Os06g0538900 (Os06g0538900 protein), Oryza sativa [A0A0P0WXJ2]

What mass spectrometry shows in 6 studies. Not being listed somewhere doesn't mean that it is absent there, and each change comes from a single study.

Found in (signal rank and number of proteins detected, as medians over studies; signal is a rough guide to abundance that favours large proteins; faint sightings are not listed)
seedling	rank 530 of 4200 (1 study)
shoot (Oryza sativa with Rhizoctonia solani)	rank 680 of 4300 (1 study)
shoot	rank 760 of 4300 (1 study)
leaf	rank 1900 of 7500 (3 studies, 100 to 2000)
seed	rank 2500 of 6000 (1 study)

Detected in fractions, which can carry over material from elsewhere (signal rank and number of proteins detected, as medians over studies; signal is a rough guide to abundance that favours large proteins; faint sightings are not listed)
leaf, plasma membrane	rank 230 of 2000 (1 study)
shoot, extracellular vesicles (Oryza sativa with Rhizoctonia solani)	rank 310 of 3300 (1 study)
shoot, extracellular vesicles	rank 350 of 3900 (1 study)
etiolated seedling, plasma membrane	rank 220 of 1500 (1 study)
leaf sheath, plasma membrane	rank 470 of 1900 (1 study)